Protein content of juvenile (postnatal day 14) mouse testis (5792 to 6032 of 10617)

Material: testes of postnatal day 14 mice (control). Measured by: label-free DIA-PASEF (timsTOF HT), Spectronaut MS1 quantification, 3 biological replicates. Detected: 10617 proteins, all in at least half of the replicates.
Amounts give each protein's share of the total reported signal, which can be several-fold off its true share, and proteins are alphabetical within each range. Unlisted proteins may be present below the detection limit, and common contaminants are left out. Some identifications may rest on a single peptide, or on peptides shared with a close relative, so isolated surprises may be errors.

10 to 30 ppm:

| Gene name | Name |
| --- | --- |
| Acrbp | Acrosin-binding protein |
| Adam12 | Disintegrin and metalloproteinase domain-containing protein 12 |
| Akap10 | A-kinase anchor protein 10, mitochondrial |
| Alg11 | GDP-Man:Man(3)GlcNAc(2)-PP-Dol alpha-1,2-mannosyltransferase |
| Ammecr1 | Nuclear protein AMMECR1 |
| Amotl2 | Angiomotin-like protein 2 |
| Appbp2 | Amyloid protein-binding protein 2 |
| Asb11 | Ankyrin repeat and SOCS box protein 11 |
| Ascc1 | Activating signal cointegrator 1 complex subunit 1 |
| Aspa | Aspartoacylase |
| Atf2 | Cyclic AMP-dependent transcription factor ATF-2 |
| Atp5a1 | ATP synthase subunit alpha |
| Bche | Cholinesterase |
| Becn1 | Beclin-1 |
| Bhmt | Betaine--homocysteine S-methyltransferase 1 |
| Brca1 | Breast cancer type 1 susceptibility protein homolog |
| Btrc | F-box/WD repeat-containing protein 1A |
| Bud23 | 18S rRNA (guanine-N(7))-methyltransferase |
| C8a | Complement component C8 alpha chain |
| Camk1d | Calcium/calmodulin-dependent protein kinase type 1D |
| Camk4 | Calcium/calmodulin-dependent protein kinase type IV |
| Capn7 | Calpain-7 |
| Ccl27a | Chemokine (C-C motif) ligand 27A |
| Ccnl1 | Cyclin-L1 |
| Cd302 | CD302 antigen |
| Cd47 | Leukocyte surface antigen CD47 |
| Cda | Cytidine deaminase |
| Cdk19 | Cyclin-dependent kinase 19 |
| Cdk9 | Cyclin-dependent kinase 9 |
| Cds2 | Phosphatidate cytidylyltransferase 2 |
| Cfhr4 | Complement factor H-related 4 |
| Chp2 | Calcineurin B homologous protein 2 |
| Ciao1 | Probable cytosolic iron-sulfur protein assembly protein CIAO1 |
| Clip2 | CAP-Gly domain-containing linker protein 2 |
| Cmss1 | Protein CMSS1 |
| Cnot2 | CCR4-NOT transcription complex subunit 2 |
| Col4a2 | Collagen alpha-2(IV) chain |
| Cpd | Carboxypeptidase D |
| Cxxc1 | CXXC-type zinc finger protein 1 |
| Dcaf10 | DDB1- and CUL4-associated factor 10 |
| Dcaf8l | DDB1 and CUL4-associated factor 8-like |
| Ddx11 | ATP-dependent DNA helicase DDX11 |
| Defb19 | Beta-defensin 19 |
| Diaph3 | Protein diaphanous homolog 3 |
| Dmac2l | ATP synthase subunit s, mitochondrial |
| Dnajb12 | DnaJ homolog subfamily B member 12 |
| Dnajb14 | DnaJ homolog subfamily B member 14 |
| Dnajc19 | Mitochondrial import inner membrane translocase subunit TIM14 |
| Dnm3 | Dynamin-3 |
| Dock11 | Dedicator of cytokinesis protein 11 |
| Dohh | Deoxyhypusine hydroxylase |
| Dph1 | 2-(3-amino-3-carboxypropyl)histidine synthase subunit 1 |
| Dpp9 | Dipeptidyl peptidase 9 |
| Drg2 | Developmentally-regulated GTP-binding protein 2 |
| Dtl | Denticleless protein homolog |
| Dusp12 | Dual specificity protein phosphatase 12 |
| Dusp19 | Dual specificity phosphatase 19 |
| Eif2d | Eukaryotic translation initiation factor 2D |
| Eif5a2 | Eukaryotic translation initiation factor 5A-2 |
| Ell | RNA polymerase II elongation factor ELL |
| Elmod2 | ELMO domain-containing protein 2 |
| Eogt | EGF domain-specific O-linked N-acetylglucosamine transferase |
| Ercc3 | General transcription and DNA repair factor IIH helicase/translocase subunit XPB |
| Ermp1 | Endoplasmic reticulum metallopeptidase 1 |
| Esam | Endothelial cell-selective adhesion molecule |
| Esyt3 | Extended synaptotagmin-3 |
| Exosc4 | Exosome complex component RRP41 |
| F11 | Coagulation factor XI |
| Fam241b | Protein FAM241B |
| Fbxl15 | F-box/LRR-repeat protein 15 |
| Fkbp7 | Peptidyl-prolyl cis-trans isomerase FKBP7 |
| Flot2 | Flotillin-2 |
| Fmo2 | Dimethylaniline monooxygenase [N-oxide-forming] 2 |
| Gata1 | Erythroid transcription factor |
| Gdap2 | Ganglioside-induced differentiation-associated protein 2 |
| Gfpt2 | Glutamine--fructose-6-phosphate aminotransferase [isomerizing] 2 |
| Gga1 | ADP-ribosylation factor-binding protein GGA1 |
| Git1 | ARF GTPase-activating protein GIT1 |
| Gm11444 | Predicted gene 11444 |
| Gmip | GEM-interacting protein |
| Gorasp1 | Golgi reassembly-stacking protein 1 |
| Gpld1 | Phosphatidylinositol-glycan-specific phospholipase D |
| Habp4 | Intracellular hyaluronan-binding protein 4 |
| Haus5 | HAUS augmin-like complex subunit 5 |
| Hdac3 | Histone deacetylase 3 |
| Hemk2 | Methyltransferase HEMK2 |
| Hint3 | Adenosine 5'-monophosphoramidase HINT3 |
| Hm13 | Signal peptide peptidase |
| Hsd17b7 | 3-keto-steroid reductase/17-beta-hydroxysteroid dehydrogenase 7 |
| Ifi35 | Interferon-induced 35 kDa protein homolog |
| Ift81 | Intraflagellar transport protein 81 homolog |
| Ighv1-22 | Immunoglobulin heavy variable 1-22 |
| Ighv3-6 | Ig heavy chain V region 3-6 |
| Igkv12-46 | Immunoglobulin kappa variable 12-46 |
| Il1rap | Interleukin-1 receptor accessory protein |
| Impa2 | Inositol monophosphatase 2 |
| Ints7 | Integrator complex subunit 7 |
| Ints8 | Integrator complex subunit 8 |
| Iqck | IQ motif-containing K |
| Isca1 | Iron-sulfur cluster assembly 1 homolog, mitochondrial |
| Itfg1 | T-cell immunomodulatory protein |
| Itgb5 | Integrin beta-5 |
| Itpka | Inositol-trisphosphate 3-kinase A |
| Katnal1 | Katanin p60 ATPase-containing subunit A-like 1 |
| Kctd10 | BTB/POZ domain-containing adapter for CUL3-mediated RhoA degradation protein 3 |
| Kin | DNA/RNA-binding protein KIN17 |
| Kras | GTPase KRas |
| Krtcap2 | Dolichyl-diphosphooligosaccharide--protein glycosyltransferase subunit KCP2 |
| Lmf2 | Lipase maturation factor 2 |
| Lnpk | Endoplasmic reticulum junction formation protein lunapark |
| Lrrfip1 | Leucine-rich repeat flightless-interacting protein 1 |
| Lysmd2 | LysM and putative peptidoglycan-binding domain-containing protein 2 |
| Magt1 | Dolichyl-diphosphooligosaccharide--protein glycosyltransferase subunit MAGT1 |
| Man1b1 | Endoplasmic reticulum mannosyl-oligosaccharide 1,2-alpha-mannosidase |
| Marchf5 | E3 ubiquitin-protein ligase MARCHF5 |
| Mbnl3 | Muscleblind-like protein 3 |
| Mcee | Methylmalonyl-CoA epimerase, mitochondrial |
| Mcfd2 | Multiple coagulation factor deficiency protein 2 homolog |
| Med11 | Mediator of RNA polymerase II transcription subunit 11 |
| Meiosin | Meiosis initiator protein |
| Mettl2 | tRNA N(3)-cytidine methyltransferase METTL2 |
| Mettl5 | rRNA N(6)-adenosine-methyltransferase METTL5 |
| Micos13 | MICOS complex subunit MIC13 |
| Mink1 | Misshapen-like kinase 1 |
| Mkln1 | Muskelin |
| Mllt10 | Protein AF-10 |
| Mrpl14 | Large ribosomal subunit protein uL14m |
| Mrpl21 | Large ribosomal subunit protein bL21m |
| Mrpl30 | Large ribosomal subunit protein uL30m |
| Mthfsl | 5-formyltetrahydrofolate cyclo-ligase |
| Mtrr | Methionine synthase reductase |
| Nat2 | Arylamine N-acetyltransferase 2 |
| Ndor1 | NADPH-dependent diflavin oxidoreductase 1 |
| Ndufa3 | NADH dehydrogenase [ubiquinone] 1 alpha subcomplex subunit 3 |
| Ndufaf5 | Arginine-hydroxylase NDUFAF5, mitochondrial |
| Nfyb | Nuclear transcription factor Y subunit beta |
| Nhej1 | Non-homologous end-joining factor 1 |
| Nqo1 | NAD(P)H dehydrogenase [quinone] 1 |
| Nr2f2 | COUP transcription factor 2 |
| Nudt12 | NAD-capped RNA hydrolase NUDT12 |
| Numb | Protein numb homolog |
| Nup62cl | Nucleoporin 62 C-terminal-like |
| Oxa1l | Mitochondrial inner membrane protein OXA1L |
| P3h4 | Endoplasmic reticulum protein SC65 |
| Pam16 | Mitochondrial import inner membrane translocase subunit TIM16 |
| Pan3 | PAN2-PAN3 deadenylation complex subunit Pan3 |
| Parp2 | Poly [ADP-ribose] polymerase 2 |
| Phospho1 | Phosphoethanolamine/phosphocholine phosphatase |
| Pias3 | E3 SUMO-protein ligase PIAS3 |
| Pik3cb | Phosphatidylinositol 4,5-bisphosphate 3-kinase catalytic subunit beta isoform |
| Pip4k2a | Phosphatidylinositol 5-phosphate 4-kinase type-2 alpha |
| Pja1 | E3 ubiquitin-protein ligase Praja-1 |
| Plekhf1 | Pleckstrin homology domain-containing family F member 1 |
| Plp2 | Proteolipid protein 2 |
| Plscr3 | Phospholipid scramblase 3 |
| Pms1 | PMS1 homolog 1, mismatch repair system component |
| Pnma5 | Paraneoplastic antigen-like protein 5 |
| Poglut1 | Protein O-glucosyltransferase 1 |
| Pold2 | DNA polymerase delta subunit 2 |
| Polr3e | DNA-directed RNA polymerase III subunit RPC5 |
| Ppip5k2 | Inositol hexakisphosphate and diphosphoinositol-pentakisphosphate kinase 2 |
| Ppm1f | Protein phosphatase 1F |
| Pramel3 | PRAME-like 3 |
| Prr14l | Proline-rich 14-like |
| Ptpdc1 | Protein tyrosine phosphatase domain-containing protein 1 |
| Pyroxd2 | Pyridine nucleotide-disulfide oxidoreductase domain-containing protein 2 |
| Rabgap1l | Rab GTPase-activating protein 1-like |
| Ranbp10 | Ran-binding protein 10 |
| Rbmxl1 | RNA binding motif protein, X-linked-like-1 |
| Rcbtb1 | RCC1 and BTB domain-containing protein 1 |
| Rex1bd | Required for excision 1-B domain-containing protein |
| Rfx2 | DNA-binding protein RFX2 |
| Rhobtb3 | Rho-related BTB domain-containing protein 3 |
| Rin2 | Ras and Rab interactor 2 |
| Rnf113a2 | Ring finger protein 113A2 |
| Rnf135 | E3 ubiquitin-protein ligase RNF135 |
| Rpl7l1 | Large ribosomal subunit protein uL30-like 1 |
| Rps6ka5 | Ribosomal protein S6 kinase alpha-5 |
| S100a4 | Protein S100-A4 |
| Sash1 | SAM and SH3 domain-containing protein 1 |
| Secisbp2 | Selenocysteine insertion sequence-binding protein 2 |
| Serpina3b | Serine protease inhibitor A3B |
| Sh3bgr | SH3 domain-binding glutamic acid-rich protein |
| Sharpin | Sharpin |
| Sike1 | Suppressor of IKBKE 1 |
| Slc12a4 | Solute carrier family 12 member 4 |
| Slc20a2 | Sodium-dependent phosphate transporter 2 |
| Slc27a3 | Long-chain fatty acid transport protein 3 |
| Slc30a9 | Proton-coupled zinc antiporter SLC30A9, mitochondrial |
| Slu7 | Pre-mRNA-splicing factor SLU7 |
| Smad1 | Mothers against decapentaplegic homolog 1 |
| Smarcal1 | SWI/SNF-related matrix-associated actin-dependent regulator of chromatin subfamily A-like protein 1 |
| Smtnl2 | Smoothelin-like protein 2 |
| Smyd5 | Protein-lysine N-trimethyltransferase SMYD5 |
| Snap47 | Synaptosomal-associated protein 47 |
| Snx16 | Sorting nexin-16 |
| Snx30 | Sorting nexin-30 |
| Snx33 | Sorting nexin-33 |
| Sohlh2 | Spermatogenesis- and oogenesis-specific basic helix-loop-helix-containing protein 2 |
| Spryd7 | SPRY domain-containing protein 7 |
| Stra8 | Stimulated by retinoic acid gene 8 protein |
| Stxbp6 | Syntaxin-binding protein 6 |
| Suco | SUN domain-containing ossification factor |
| Synj1 | phosphoinositide 5-phosphatase |
| Taf10 | Transcription initiation factor TFIID subunit 10 |
| Taf2 | Transcription initiation factor TFIID subunit 2 |
| Tbc1d5 | TBC1 domain family member 5 |
| Tfdp1 | Transcription factor Dp-1 |
| Tmem167a | Protein kish-A |
| Tmem245 | Transmembrane protein 245 |
| Tmem43 | Transmembrane protein 43 |
| Tnks | Poly [ADP-ribose] polymerase tankyrase-1 |
| Tom1l1 | TOM1-like protein 1 |
| Tor1aip2 | Torsin-1A-interacting protein 2 |
| Tpst1 | Protein-tyrosine sulfotransferase 1 |
| Traf6 | TNF receptor-associated factor 6 |
| Trappc9 | Trafficking protein particle complex subunit 9 |
| Trim32 | E3 ubiquitin-protein ligase TRIM32 |
| Trim59 | Tripartite motif-containing protein 59 |
| Trmt61a | tRNA (adenine(58)-N(1))-methyltransferase catalytic subunit TRMT61A |
| Tsc2 | Tuberin |
| Tsr1 | Pre-rRNA-processing protein TSR1 homolog |
| Tulp2 | Tubby-related protein 2 |
| Tulp3 | Tubby-related protein 3 |
| Ubap1 | Ubiquitin-associated protein 1 |
| Ube2b | Ubiquitin-conjugating enzyme E2 B |
| Upp1 | Uridine phosphorylase 1 |
| Vps13a | Intermembrane lipid transfer protein VPS13A |
| Vsnl1 | Visinin-like protein 1 |
| Wdr7 | WD repeat-containing protein 7 |
| Wdr91 | WD repeat-containing protein 91 |
| Yars2 | Tyrosine--tRNA ligase, mitochondrial |
| Yeats4 | YEATS domain-containing protein 4 |
| Ypel5 | Protein yippee-like 5 |
| Zbtb33 | Transcriptional regulator Kaiso |
| Zfp384 | Zinc finger protein 384 |
| Zfp617 | Zfp617 protein |
| Zfyve21 | Zinc finger FYVE domain-containing protein 21 |
| Zmynd8 | Zinc finger, MYND-type-containing 8 |
| Znf516 | Zinc finger protein 516 |
| Znf551 | Zinc finger protein 551 |